TKT, Transketolase in Oryctolagus cuniculus [G1TAH7]

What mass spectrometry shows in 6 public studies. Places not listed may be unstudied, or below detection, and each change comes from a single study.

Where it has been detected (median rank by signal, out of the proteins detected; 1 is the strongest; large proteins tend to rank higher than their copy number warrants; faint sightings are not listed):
- liver (Oryctolagus cuniculus with Rabbit haemorrhagic disease virus)	#92 of 1200 (1 study)
- seminal plasma	#74 of 460 (1 study)
- liver	#98 of 800 (3 studies, 52 to 130)
- heart left ventricle	#520 of 4300 (1 study)

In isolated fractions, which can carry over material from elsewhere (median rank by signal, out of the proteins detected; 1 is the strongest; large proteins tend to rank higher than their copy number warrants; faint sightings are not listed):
- brain, extracellular vesicles	#130 of 1600 (1 study)